# LOC100282529 – Dirigent protein, Zea mays [B6T8I3]

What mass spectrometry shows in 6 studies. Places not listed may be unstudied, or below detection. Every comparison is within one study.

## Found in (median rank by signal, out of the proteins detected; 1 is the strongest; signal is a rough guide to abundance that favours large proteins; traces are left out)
- root (Zea mays with Herbaspirillum seropedicae) — no. 180 of 1000 (1 study)
- root — no. 480 of 1600 (4 studies, 380 to 730)

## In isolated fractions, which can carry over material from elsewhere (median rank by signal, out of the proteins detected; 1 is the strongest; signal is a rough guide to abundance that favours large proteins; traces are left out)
- root apoplast, apoplastic fluid — no. 330 of 1200 (1 study)

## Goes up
- roots of popcorn inbred line P2 (high nitrogen use efficiency) at V6 stage; low nitrogen (10% N) vs high nitrogen (100% N): 1.9-fold (n=3)